**rpmC Large ribosomal subunit protein uL29 in Escherichia coli**

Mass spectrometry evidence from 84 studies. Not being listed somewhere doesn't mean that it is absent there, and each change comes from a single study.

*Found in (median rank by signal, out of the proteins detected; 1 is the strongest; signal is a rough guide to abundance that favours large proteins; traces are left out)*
• cultured cells (Escherichia coli with Escherichia phage hildybeyeler)	no. 65 of 2400 (1 study)
• cultured cells (Escherichia coli with Eggerthella lenta)	no. 92 of 1300 (1 study)
• cultured cells (Escherichia coli with Escherichia virus T7)	no. 180 of 2700 (1 study)
• cultured cells (Escherichia coli with Piromyces finnis)	no. 190 of 1600 (1 study)
• cultured cells	no. 210 of 1600 (65 studies, middle half 110 to 320)
• biofilm	no. 460 of 2100 (2 studies, 430 to 500)
• adhered cells	no. 420 of 1000 (1 study)
• bdelloplasts (Escherichia coli with Bdellovibrio bacteriovorus)	no. 360 of 670 (1 study)
• SNU-C5 cells (Homo sapiens with Escherichia coli)	no. 6000 of 9100 (1 study)

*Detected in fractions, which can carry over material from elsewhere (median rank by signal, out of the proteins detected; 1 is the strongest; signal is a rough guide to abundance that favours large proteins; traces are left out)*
• cultured cells, 50S ribosomal subunits	no. 5 of 560 (1 study)
• cultured cells, soluble high molecular weight fraction	no. 13 of 1800 (1 study)
• cultured cells, extracellular vesicles	no. 32 of 660 (2 studies, 27 to 38)
• cultured cells, membrane vesicles	no. 54 of 1500 (1 study)
• cultured cells, membrane vesicles, gradient fraction 10	no. 47 of 1100 (1 study)
• cultured cells, protein aggregates	no. 70 of 2400 (1 study)
• cultured cells, 50S ribosomal particles	no. 59 of 860 (1 study)
• cultured cells, membrane vesicles, gradient fraction 8	no. 98 of 2000 (1 study)
• cultured cells, ribosomes	no. 49 of 460 (2 studies, 46 to 52)
• cultured cells, membrane vesicles, gradient fraction 11	no. 100 of 1900 (1 study)
• cultured cells, soluble fraction	no. 110 of 2100 (1 study)
• cultured cells, membrane vesicles, gradient fraction 6	no. 120 of 2000 (1 study)
• cultured cells, membrane vesicles, gradient fraction 7	no. 130 of 2000 (1 study)
• cultured cells, insoluble fraction	no. 130 of 1900 (3 studies, 82 to 210)
• cultured cells, membranes	no. 130 of 1600 (2 studies, 99 to 170)
• cultured cells, membrane vesicles, gradient fraction 5	no. 150 of 2000 (1 study)
• cultured cells, cell surface	no. 97 of 700 (1 study)
• cultured cells, OOPS interphase	no. 120 of 1100 (1 study)
• cultured cells, membrane vesicles, gradient fraction 4	no. 250 of 2000 (1 study)
• cultured cells, 40S particles	no. 280 of 1000 (1 study)

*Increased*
• Escherichia coli K-12 cells adhered for 3 h to hyaluronic acid hydrogels; soft HA gel (44 Pa) vs stiffer HA gel (2 kPa): 4.4-fold (n=3)
• Escherichia coli K-12 cells growing in LB; 90 min outgrowth vs stationary phase (0 min): 6.2-fold (n=2)
• Escherichia coli K-12 MG1655 cells grown in Gutnick minimal medium and nitrogen-starved for 24 h; hfq deletion vs wild type: 1.4-fold (n=3)
• Escherichia coli ATCC 25922 cells grown in LB to early stationary phase; corramycin (0.125x MIC) vs DMSO: 1.7-fold (n=4)
• human SNU-C5 colorectal cancer cells; EPEC-1 infection (2 h) vs uninfected: 48-fold (n=2)
• human SNU-C5 colorectal cancer cells; EPEC-2 infection (2 h) vs uninfected: 36-fold (n=2)
• human SNU-C5 colorectal cancer cells; EPEC-1 TirAA infection (2 h) vs uninfected: 59-fold (n=2)

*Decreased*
• Escherichia coli W3110 Δrha cells carrying a rhamnose-inducible expression vector, grown in LB; periplasmic hGH production (Hbp signal peptide) vs empty vector: 1.8-fold (n=3)
• Escherichia coli W3110 Δrha cells carrying a rhamnose-inducible expression vector, grown in LB; periplasmic hGH production (OmpA signal peptide) vs empty vector: 2.9-fold (n=3)
• Escherichia coli K-12 DH5α cells grown in M9LB medium; early stationary phase vs exponential phase: 1.8-fold (n=3)
• OOPS interphase (protein-RNA adducts) from UV-cross-linked Escherichia coli cells; RNase digestion vs no RNase: 3.1-fold (n=4)
• Escherichia coli BW25113 cells grown anaerobically in LB with nitrate; tusA deletion vs wild type: 1.6-fold (n=3)
• engineered formatotrophic Escherichia coli K4 strains carrying the mevalonate pathway plasmid; K4M* strain vs K4e parental strain, during mevalonate production: 1.8-fold (n=4)
• engineered formatotrophic Escherichia coli K4 strains carrying the mevalonate pathway plasmid; evolved K4Me2 vs K4e parental strain, during mevalonate production: 1.7-fold (n=4)

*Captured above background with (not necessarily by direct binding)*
• pull-downs from Escherichia coli MG1655 lysate with immobilized DXPS-ABP 1 adducts; DXPS-ABP 1 adduct pull-down vs biotin control: 3.1-fold (n=3, technical repeats)

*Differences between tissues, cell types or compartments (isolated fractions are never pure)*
• Escherichia coli cultured cells; outer membrane vesicles vs parent whole bacteria: 4.2-fold higher (n=3)